# LDBPK_331190 Integral membrane protein in Leishmania donovani

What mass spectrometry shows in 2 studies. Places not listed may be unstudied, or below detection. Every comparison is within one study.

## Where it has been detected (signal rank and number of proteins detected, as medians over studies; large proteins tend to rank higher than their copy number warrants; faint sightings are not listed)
* cultured cells — #3400 of 5600 (1 study)

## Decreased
* Leishmania donovani ornithine decarboxylase deletion (del-odc) promastigotes; 24 h putrescine starvation vs putrescine-supplemented 0 h: 1.4-fold (n=3)
* Leishmania donovani ornithine decarboxylase deletion (del-odc) promastigotes; 48 h putrescine starvation vs putrescine-supplemented 0 h: 1.5-fold (n=3)